TCAF1, TRPM8 channel associated factor 1 in Chlorocebus sabaeus

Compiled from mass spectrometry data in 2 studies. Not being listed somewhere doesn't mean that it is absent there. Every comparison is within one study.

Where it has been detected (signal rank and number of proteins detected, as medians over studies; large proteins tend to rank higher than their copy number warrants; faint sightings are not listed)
- Vero E6 cells: no. 2400 of 6100 (1 study)
- Vero E6 cells (Chlorocebus sabaeus with Severe acute respiratory syndrome coronavirus 2): no. 2500 of 6100 (1 study)
- COS-7 cells: no. 3500 of 7900 (1 study)